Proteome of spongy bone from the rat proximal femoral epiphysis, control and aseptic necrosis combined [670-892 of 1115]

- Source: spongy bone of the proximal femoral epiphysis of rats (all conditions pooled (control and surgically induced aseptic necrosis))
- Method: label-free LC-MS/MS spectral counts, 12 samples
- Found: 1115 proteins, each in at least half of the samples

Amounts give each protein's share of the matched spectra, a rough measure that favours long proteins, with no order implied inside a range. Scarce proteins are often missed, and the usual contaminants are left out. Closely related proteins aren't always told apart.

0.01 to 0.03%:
{"Gene": "A0ABK0M2P2", "Protein": "Ig-like domain-containing protein"}
{"Gene": "AABR07065782.1", "Protein": "Ig-like domain-containing protein"}
{"Gene": "Acat2", "Protein": "Acetyl-CoA acetyltransferase, cytosolic"}
{"Gene": "Acot2", "Protein": "Acyl-coenzyme A thioesterase 2, mitochondrial"}
{"Gene": "Acp5", "Protein": "Tartrate-resistant acid phosphatase type 5"}
{"Gene": "Adss1", "Protein": "Adenylosuccinate synthetase"}
{"Gene": "Akr7a3", "Protein": "Aldo-keto reductase family 7 member A3"}
{"Gene": "Aldh3a2", "Protein": "Aldehyde dehydrogenase family 3 member A2"}
{"Gene": "Alox5", "Protein": "Polyunsaturated fatty acid 5-lipoxygenase"}
{"Gene": "Ank1", "Protein": "Ankyrin 1"}
{"Gene": "Arpc1a", "Protein": "Actin-related protein 2/3 complex subunit 1A"}
{"Gene": "Asl", "Protein": "Argininosuccinate lyase"}
{"Gene": "Aspn", "Protein": "Asporin"}
{"Gene": "Atp1b3", "Protein": "Sodium/potassium-transporting ATPase subunit beta-3"}
{"Gene": "Atp5pb", "Protein": "ATP synthase peripheral stalk subunit b, mitochondrial"}
{"Gene": "Atp6v1e1", "Protein": "V-type proton ATPase subunit E 1"}
{"Gene": "Bcat2", "Protein": "Branched-chain-amino-acid aminotransferase, mitochondrial"}
{"Gene": "Blvra", "Protein": "Biliverdin reductase A"}
{"Gene": "Bola2l2", "Protein": "BolA-like protein 2"}
{"Gene": "Btf3", "Protein": "Transcription factor BTF3"}
{"Gene": "Cab39", "Protein": "Calcium binding protein 39"}
{"Gene": "Cacybp", "Protein": "Calcyclin-binding protein"}
{"Gene": "Capn1", "Protein": "Calpain-1 catalytic subunit"}
{"Gene": "Capns1", "Protein": "Calpain small subunit 1"}
{"Gene": "Cct6a", "Protein": "Chaperonin containing TCP1 subunit 6A"}
{"Gene": "Cct7", "Protein": "T-complex protein 1 subunit eta"}
{"Gene": "Cd81", "Protein": "Cd81 molecule"}
{"Gene": "Cd99", "Protein": "CD99 molecule (Xg blood group)"}
{"Gene": "Cdc37", "Protein": "Hsp90 co-chaperone Cdc37"}
{"Gene": "Cfd", "Protein": "Complement factor D"}
{"Gene": "Cfi", "Protein": "Complement factor I"}
{"Gene": "Ckap4", "Protein": "Cytoskeleton-associated protein 4"}
{"Gene": "Ckmt2", "Protein": "Creatine kinase S-type, mitochondrial"}
{"Gene": "Clec11a", "Protein": "C-type lectin domain family 11 member A"}
{"Gene": "Clic4", "Protein": "Chloride intracellular channel protein"}
{"Gene": "Cndp2", "Protein": "Cytosolic non-specific dipeptidase"}
{"Gene": "Cnmd", "Protein": "Leukocyte cell-derived chemotaxin 1"}
{"Gene": "Cops3", "Protein": "COP9 signalosome complex subunit 3"}
{"Gene": "Coro1c", "Protein": "Coronin"}
{"Gene": "Cox5a", "Protein": "Cytochrome c oxidase subunit 5A, mitochondrial"}
{"Gene": "Crym", "Protein": "Ketimine reductase mu-crystallin"}
{"Gene": "Csk", "Protein": "Tyrosine-protein kinase CSK"}
{"Gene": "Ctnna1", "Protein": "Catenin alpha-1"}
{"Gene": "Cttn", "Protein": "Src substrate cortactin"}
{"Gene": "Cyb5a", "Protein": "Cytochrome b5"}
{"Gene": "Dars1", "Protein": "Aspartate--tRNA ligase, cytoplasmic"}
{"Gene": "Ddost", "Protein": "Dolichyl-diphosphooligosaccharide--protein glycosyltransferase 48 kDa subunit"}
{"Gene": "Ddx1", "Protein": "ATP-dependent RNA helicase DDX1"}
{"Gene": "Dhfr", "Protein": "Dihydrofolate reductase"}
{"Gene": "Dlat", "Protein": "Dihydrolipoyllysine-residue acetyltransferase component of pyruvate dehydrogenase complex, mitochondrial"}
{"Gene": "Dnm2", "Protein": "Dynamin-2"}
{"Gene": "Dnpep", "Protein": "Aspartyl aminopeptidase"}
{"Gene": "Dync1i2", "Protein": "Cytoplasmic dynein 1 intermediate chain 2"}
{"Gene": "Eif2s3y/Eif2s3", "Protein": "Eukaryotic translation initiation factor 2 subunit 3, Y-linked"}
{"Gene": "Eif3b", "Protein": "Eukaryotic translation initiation factor 3 subunit B"}
{"Gene": "Eif3c", "Protein": "Eukaryotic translation initiation factor 3 subunit C"}
{"Gene": "Eif3m", "Protein": "Eukaryotic translation initiation factor 3 subunit M"}
{"Gene": "Elob", "Protein": "Elongin-B"}
{"Gene": "Enpp1", "Protein": "Ectonucleotide pyrophosphatase/phosphodiesterase family member 1"}
{"Gene": "ENSRNOG00000063638", "Protein": "Immunoglobulin heavy constant epsilon"}
{"Gene": "ENSRNOG00000064041", "Protein": "Ig-like domain-containing protein"}
{"Gene": "ENSRNOG00000069209", "Protein": "RT1 class Ia, locus A1"}
{"Gene": "ENSRNOG00000070921", "Protein": "SEC24 homolog D, COPII coat complex component"}
{"Gene": "Eprs1", "Protein": "Bifunctional glutamate/proline--tRNA ligase"}
{"Gene": "Erap1", "Protein": "Endoplasmic reticulum aminopeptidase 1"}
{"Gene": "Ethe1", "Protein": "Persulfide dioxygenase ETHE1, mitochondrial"}
{"Gene": "Ewsr1", "Protein": "RNA-binding protein EWS"}
{"Gene": "F10", "Protein": "Coagulation factor X"}
{"Gene": "Fabp3", "Protein": "Fatty acid-binding protein, heart"}
{"Gene": "Fam3c", "Protein": "Protein FAM3C"}
{"Gene": "Fech", "Protein": "Ferrochelatase"}
{"Gene": "Fermt3", "Protein": "FERM domain containing kindlin 3"}
{"Gene": "Galm", "Protein": "Galactose mutarotase"}
{"Gene": "Gbp2", "Protein": "Guanylate-binding protein 2"}
{"Gene": "Gclc", "Protein": "Glutamate--cysteine ligase catalytic subunit"}
{"Gene": "Gclm", "Protein": "Glutamate--cysteine ligase regulatory subunit"}
{"Gene": "Glrx", "Protein": "Glutaredoxin-1"}
{"Gene": "Gnb1", "Protein": "Guanine nucleotide-binding protein G(I)/G(S)/G(T) subunit beta-1"}
{"Gene": "Gp1ba", "Protein": "Glycoprotein Ib platelet subunit alpha"}
{"Gene": "Gpd2", "Protein": "Glycerol-3-phosphate dehydrogenase, mitochondrial"}
{"Gene": "Gpx4", "Protein": "Phospholipid hydroperoxide glutathione peroxidase"}
{"Gene": "Grpel1", "Protein": "GrpE protein homolog 1, mitochondrial"}
{"Gene": "Gyg1", "Protein": "Glycogenin-1"}
{"Gene": "Hadha", "Protein": "Trifunctional enzyme subunit alpha, mitochondrial"}
{"Gene": "Hcfc1", "Protein": "Host cell factor 1"}
{"Gene": "Hk1", "Protein": "Hexokinase-1"}
{"Gene": "Hmox1", "Protein": "Heme oxygenase 1"}
{"Gene": "Hnrnpa0", "Protein": "Heterogeneous nuclear ribonucleoprotein A0"}
{"Gene": "Hnrnpul1", "Protein": "Heterogeneous nuclear ribonucleoprotein U-like 1"}
{"Gene": "Hnrnpul2", "Protein": "Heterogeneous nuclear ribonucleoprotein U-like 2"}
{"Gene": "Hp1bp3", "Protein": "Heterochromatin protein 1-binding protein 3"}
{"Gene": "Hpcal1", "Protein": "Hippocalcin-like protein 1"}
{"Gene": "Iars2", "Protein": "Isoleucine--tRNA ligase, mitochondrial"}
{"Gene": "Idh3a", "Protein": "Isocitrate dehydrogenase [NAD] subunit alpha, mitochondrial"}
{"Gene": "Ifi30", "Protein": "Gamma-interferon-inducible lysosomal thiol reductase"}
{"Gene": "Ipo9", "Protein": "Importin 9"}
{"Gene": "Isoc1", "Protein": "Isochorismatase domain-containing protein 1"}
{"Gene": "Itgb1", "Protein": "Integrin beta-1"}
{"Gene": "Itih2", "Protein": "Inter-alpha-trypsin inhibitor heavy chain 2"}
{"Gene": "Itih3", "Protein": "Inter-alpha-trypsin inhibitor heavy chain H3"}
{"Gene": "Kng1", "Protein": "Kininogen-1"}
{"Gene": "Kpna4", "Protein": "Importin subunit alpha"}
{"Gene": "Lamp2", "Protein": "Lysosome-associated membrane glycoprotein 2"}
{"Gene": "Ldhc", "Protein": "L-lactate dehydrogenase C chain"}
{"Gene": "Lman1", "Protein": "Protein ERGIC-53"}
{"Gene": "Lmnb2", "Protein": "Lamin B2"}
{"Gene": "LOC134478973", "Protein": "Chromo domain-containing protein"}
{"Gene": "Lrrc59", "Protein": "Leucine-rich repeat-containing protein 59"}
{"Gene": "Macroh2a1", "Protein": "Core histone macro-H2A.1"}
{"Gene": "Magoh", "Protein": "Protein mago nashi homolog"}
{"Gene": "Man2a1", "Protein": "Alpha-mannosidase 2"}
{"Gene": "Mapk1", "Protein": "Mitogen-activated protein kinase 1"}
{"Gene": "Mapre1", "Protein": "Microtubule-associated protein RP/EB family member 1"}
{"Gene": "Mcm2", "Protein": "DNA replication licensing factor MCM2"}
{"Gene": "Mcm3", "Protein": "DNA replication licensing factor MCM3"}
{"Gene": "Mcm7", "Protein": "DNA replication licensing factor MCM7"}
{"Gene": "Mcpt1", "Protein": "Mast cell protease 1"}
{"Gene": "Mepe", "Protein": "Matrix extracellular phosphoglycoprotein"}
{"Gene": "Mme", "Protein": "Neprilysin"}
{"Gene": "Mmp13", "Protein": "Collagenase 3"}
{"Gene": "Mpst", "Protein": "3-mercaptopyruvate sulfurtransferase"}
{"Gene": "Mrc1", "Protein": "Macrophage mannose receptor 1"}
{"Gene": "Mt-co2", "Protein": "Cytochrome c oxidase subunit 2"}
{"Gene": "Mybpc1", "Protein": "Myosin binding protein C1"}
{"Gene": "Mzb1", "Protein": "Marginal zone B- and B1-cell-specific protein"}
{"Gene": "Nagk", "Protein": "N-acetyl-D-glucosamine kinase"}
{"Gene": "Naglu", "Protein": "Alpha-N-acetylglucosaminidase"}
{"Gene": "Napa", "Protein": "Alpha-soluble NSF attachment protein"}
{"Gene": "Nasp", "Protein": "Nuclear autoantigenic sperm protein"}
{"Gene": "Nedd4", "Protein": "E3 ubiquitin-protein ligase NEDD4"}
{"Gene": "Nherf1", "Protein": "Na(+)/H(+) exchange regulatory cofactor NHE-RF1"}
{"Gene": "Nomo1", "Protein": "Nodal modulator 1"}
{"Gene": "Nsfl1c", "Protein": "NSFL1 cofactor p47"}
{"Gene": "Nt5e", "Protein": "5'-nucleotidase"}
{"Gene": "Nudc", "Protein": "Nuclear migration protein nudC"}
{"Gene": "Nup155", "Protein": "Nuclear pore complex protein Nup155"}
{"Gene": "Oxct1", "Protein": "Succinyl-CoA:3-ketoacid coenzyme A transferase 1, mitochondrial"}
{"Gene": "P02761", "Protein": "Major urinary protein"}
{"Gene": "P20762", "Protein": "Ig gamma-2C chain C region"}
{"Gene": "P56571", "Protein": "ES1 protein homolog, mitochondrial"}
{"Gene": "Pafah1b1", "Protein": "Platelet-activating factor acetylhydrolase IB subunit alpha"}
{"Gene": "Pdcd6", "Protein": "Programmed cell death protein 6"}
{"Gene": "Pdha1", "Protein": "Pyruvate dehydrogenase E1 component subunit alpha, somatic form, mitochondrial"}
{"Gene": "Pdhb", "Protein": "Pyruvate dehydrogenase E1 component subunit beta, mitochondrial"}
{"Gene": "Pdlim5", "Protein": "PDZ and LIM domain protein 5"}
{"Gene": "Pfdn2", "Protein": "Prefoldin subunit 2"}
{"Gene": "Pfdn6", "Protein": "Prefoldin subunit 6"}
{"Gene": "Pfkp", "Protein": "ATP-dependent 6-phosphofructokinase, platelet type"}
{"Gene": "Pgghg", "Protein": "Protein-glucosylgalactosylhydroxylysine glucosidase"}
{"Gene": "Phgdh", "Protein": "D-3-phosphoglycerate dehydrogenase"}
{"Gene": "Pklr", "Protein": "Pyruvate kinase PKLR"}
{"Gene": "Plaa", "Protein": "Phospholipase A-2-activating protein"}
{"Gene": "Plbd2", "Protein": "Putative phospholipase B-like 2"}
{"Gene": "Pld4", "Protein": "Phospholipase D family, member 4"}
{"Gene": "Plod2", "Protein": "procollagen-lysine 5-dioxygenase"}
{"Gene": "Plpbp", "Protein": "Pyridoxal phosphate homeostasis protein"}
{"Gene": "Pon1", "Protein": "Serum paraoxonase/arylesterase 1"}
{"Gene": "Ppic", "Protein": "Peptidyl-prolyl cis-trans isomerase"}
{"Gene": "Ppid", "Protein": "Peptidyl-prolyl cis-trans isomerase D"}
{"Gene": "Ppp5c", "Protein": "Serine/threonine-protein phosphatase 5"}
{"Gene": "Prpf19", "Protein": "Pre-mRNA-processing factor 19"}
{"Gene": "Prrc1", "Protein": "Protein PRRC1"}
{"Gene": "Psma3", "Protein": "Proteasome subunit alpha type-3"}
{"Gene": "Psma4", "Protein": "Proteasome subunit alpha type-4"}
{"Gene": "Psmb1", "Protein": "Proteasome subunit beta type-1"}
{"Gene": "Psmc2", "Protein": "26S proteasome regulatory subunit 7"}
{"Gene": "Psmc4", "Protein": "26S proteasome regulatory subunit 6B"}
{"Gene": "Psmd12", "Protein": "Proteasome 26S subunit, non-ATPase 12"}
{"Gene": "Psmd13", "Protein": "26S proteasome non-ATPase regulatory subunit 13"}
{"Gene": "Ptma", "Protein": "Prothymosin alpha"}
{"Gene": "Q5U2Q3", "Protein": "Ester hydrolase C11orf54 homolog"}
{"Gene": "Q62713", "Protein": "Neutrophil antibiotic peptide NP-3A"}
{"Gene": "Qars1", "Protein": "Glutamine--tRNA ligase"}
{"Gene": "Rab10", "Protein": "small monomeric GTPase"}
{"Gene": "Rab8a", "Protein": "Ras-related protein Rab-8A"}
{"Gene": "Ran", "Protein": "GTP-binding nuclear protein Ran"}
{"Gene": "Rpl30", "Protein": "Large ribosomal subunit protein eL30"}
{"Gene": "Rpl9", "Protein": "Large ribosomal subunit protein uL6"}
{"Gene": "Rpn1", "Protein": "Dolichyl-diphosphooligosaccharide--protein glycosyltransferase subunit 1"}
{"Gene": "Rpn2", "Protein": "Dolichyl-diphosphooligosaccharide--protein glycosyltransferase subunit 2"}
{"Gene": "Rps19", "Protein": "Small ribosomal subunit protein eS19"}
{"Gene": "Rps21", "Protein": "Small ribosomal subunit protein eS21"}
{"Gene": "Rps9", "Protein": "Small ribosomal subunit protein uS4"}
{"Gene": "S100a4", "Protein": "Protein S100-A4"}
{"Gene": "Sacm1l", "Protein": "Phosphatidylinositol-3-phosphatase SAC1"}
{"Gene": "Scarb2", "Protein": "Lysosome membrane protein 2"}
{"Gene": "Sdhb", "Protein": "Succinate dehydrogenase [ubiquinone] iron-sulfur subunit, mitochondrial"}
{"Gene": "Sec13", "Protein": "Protein SEC13 homolog"}
{"Gene": "Sec23b", "Protein": "Protein transport protein SEC23"}
{"Gene": "Serpinb6a", "Protein": "Serpin B6"}
{"Gene": "Serpinf2", "Protein": "Serpin family F member 2"}
{"Gene": "Sf1", "Protein": "Splicing factor 1"}
{"Gene": "Sirpa", "Protein": "Tyrosine-protein phosphatase non-receptor type substrate 1"}
{"Gene": "Sltm", "Protein": "SAFB-like transcription modulator"}
{"Gene": "Smarcc2", "Protein": "SWI/SNF related, matrix associated, actin dependent regulator of chromatin, subfamily c, member 2"}
{"Gene": "Snrnp200", "Protein": "U5 small nuclear ribonucleoprotein 200 kDa helicase"}
{"Gene": "Snrpd1", "Protein": "Small nuclear ribonucleoprotein Sm D1"}
{"Gene": "Snrpd2", "Protein": "snRNP core protein D2"}
{"Gene": "Snrpg", "Protein": "Small nuclear ribonucleoprotein G"}
{"Gene": "Srsf7", "Protein": "Serine and arginine rich splicing factor 7"}
{"Gene": "Stat1", "Protein": "Signal transducer and activator of transcription 1"}
{"Gene": "Stk4", "Protein": "non-specific serine/threonine protein kinase"}
{"Gene": "Stmn1", "Protein": "Stathmin"}
{"Gene": "Stom", "Protein": "Stomatin"}
{"Gene": "Sun2", "Protein": "Sad1 and UNC84 domain containing 2"}
{"Gene": "Tagln", "Protein": "Transgelin"}
{"Gene": "Tardbp", "Protein": "TAR DNA-binding protein 43"}
{"Gene": "Tcn2", "Protein": "Transcobalamin-2"}
{"Gene": "Tmem43", "Protein": "Transmembrane protein 43"}
{"Gene": "Tnxb", "Protein": "Tenascin XB"}
{"Gene": "Top2b", "Protein": "DNA topoisomerase 2"}
{"Gene": "Tor1aip1", "Protein": "Torsin-1A-interacting protein 1"}
{"Gene": "Tpd52", "Protein": "Tumor protein D52"}
{"Gene": "Tpp1", "Protein": "Tripeptidyl-peptidase 1"}
{"Gene": "Tra2b", "Protein": "Transformer-2 protein homolog beta"}
{"Gene": "Trap1", "Protein": "Heat shock protein 75 kDa, mitochondrial"}
{"Gene": "Trim28", "Protein": "Transcription intermediary factor 1-beta"}
{"Gene": "Tufm", "Protein": "Elongation factor Tu, mitochondrial"}
{"Gene": "Txnrd1", "Protein": "Thioredoxin reductase 1, cytoplasmic"}
{"Gene": "Uba2", "Protein": "SUMO-activating enzyme subunit 2"}
{"Gene": "Ugp2", "Protein": "UTP--glucose-1-phosphate uridylyltransferase"}
{"Gene": "Vps26b", "Protein": "VPS26 retromer complex component B"}
{"Gene": "Ybx1", "Protein": "Y-box-binding protein 1"}